# FAM172A – family with sequence similarity 172, member A in Equus caballus

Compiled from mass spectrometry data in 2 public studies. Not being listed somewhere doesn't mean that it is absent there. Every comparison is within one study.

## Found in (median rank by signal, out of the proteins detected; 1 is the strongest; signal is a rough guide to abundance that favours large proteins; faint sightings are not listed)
- right atrium: no. 1700 of 3900 (2 studies, 1100 to 2300)
- left atrium: no. 1700 of 3800 (2 studies, 890 to 2500)
- left ventricle: no. 1900 of 3600 (2 studies, 1200 to 2600)
- right ventricle: no. 2500 of 4600 (1 study)